PhnB-like domain-containing protein (PA14_28960), Pseudomonas aeruginosa [A0A0H2ZC65]

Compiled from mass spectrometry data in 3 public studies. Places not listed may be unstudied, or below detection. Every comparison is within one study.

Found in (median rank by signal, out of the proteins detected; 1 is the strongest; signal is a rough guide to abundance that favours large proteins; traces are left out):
  pellicle biofilm	#450 of 1800 (1 study)

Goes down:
  nutrient-replete growth vs 48 h nitrogen starvation — Pseudomonas aeruginosa UCBPP-PA14 cells in MOPS minimal medium — 8x (n=4)
  3 h vs 1 h of growth — Pseudomonas aeruginosa PA14 liquid cultures — 1.5x (n=4)